ABI2, Abl interactor 2, Macaca fascicularis

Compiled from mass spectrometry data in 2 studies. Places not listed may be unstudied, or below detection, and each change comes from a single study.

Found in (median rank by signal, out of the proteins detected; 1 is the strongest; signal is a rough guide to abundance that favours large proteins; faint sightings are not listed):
cerebral cortex — no. 1000 of 5300 (1 study)
spinal cord — no. 1900 of 5200 (1 study)

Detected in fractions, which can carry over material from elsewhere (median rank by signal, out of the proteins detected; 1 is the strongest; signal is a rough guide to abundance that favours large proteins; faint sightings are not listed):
cerebral cortex, synaptosomes — no. 530 of 7900 (1 study)